5579927 (Uncharacterized protein) in Aedes aegypti

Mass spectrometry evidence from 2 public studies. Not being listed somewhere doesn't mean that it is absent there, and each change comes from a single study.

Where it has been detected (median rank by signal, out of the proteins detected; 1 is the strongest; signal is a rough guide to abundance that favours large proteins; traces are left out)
* testis (Aedes aegypti with Wolbachia pipientis) | rank 1100 of 2400 (1 study)
* midgut | rank 1400 of 2900 (1 study)

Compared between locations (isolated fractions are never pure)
* Aedes aegypti; early embryo vs testis: quantified only in testis (n=3)